# Drosophila melanogaster ATP synthase subunit alpha, mitochondrial (blw) [P35381]

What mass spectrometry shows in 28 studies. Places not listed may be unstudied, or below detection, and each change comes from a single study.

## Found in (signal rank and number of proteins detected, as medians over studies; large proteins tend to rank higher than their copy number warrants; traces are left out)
flight muscle — #4 of 2200 (1 study)
head — #6 of 4600 (4 studies, 3 to 37)
whole body — #6 of 2500 (4 studies, 5 to 10)
larva — #14 of 5100 (2 studies, 10 to 19)
prepupa — #24 of 6900 (1 study)
testis — #29 of 5700 (1 study)
female reproductive tract — #18 of 1700 (1 study)
midgut — #19 of 1400 (3 studies, 3 to 34)
embryo — #21 of 1600 (1 study)
male accessory gland — #25 of 1500 (1 study)
trachea — #32 of 700 (1 study)
S2R+ cells — #97 of 4200 (1 study)
S2 cells — #94 of 1400 (1 study)
S2 cells (Drosophila melanogaster with Cricket paralysis virus) — #86 of 750 (2 studies, 11 to 160)
preblastoderm embryo extract — #1200 of 2500 (1 study)

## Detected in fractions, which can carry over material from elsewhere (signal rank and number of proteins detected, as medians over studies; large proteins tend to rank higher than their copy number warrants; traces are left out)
brain, mitochondria — #1 of 2000 (1 study)
Kc167 cells, nucleus — #18 of 3600 (1 study)
S2 cells, lipid droplets — #26 of 4100 (1 study)
L2-4 cells, membranes — #32 of 3900 (1 study)
L2-4 cells, final pellet — #33 of 3300 (1 study)
L2-4 cells, soluble nuclear extract — #80 of 3800 (1 study)
ovarian somatic cells, chromatin — #43 of 690 (1 study)
L2-4 cells, chromatin — #110 of 3400 (1 study)
L2-4 cells, cytoplasm — #220 of 3300 (1 study)
embryo, nucleus — #350 of 3600 (1 study)

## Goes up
dissected guts of adult male Drosophila melanogaster | P. entomophila infection (6 h) vs uninfected | 1.7× (n=5)
dissected guts of adult male Drosophila melanogaster | P. entomophila infection (16 h) vs uninfected | 2× (n=5)
dissected guts of adult female Drosophila melanogaster | P. entomophila infection (16 h) vs uninfected | 1.9× (n=5)

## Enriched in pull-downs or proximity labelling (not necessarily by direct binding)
nucleic acid affinity pull-downs from lysates of whole Drosophila melanogaster flies | 5' triphosphate dsRNA vs 5' hydroxyl dsRNA | 9.6× (n=3)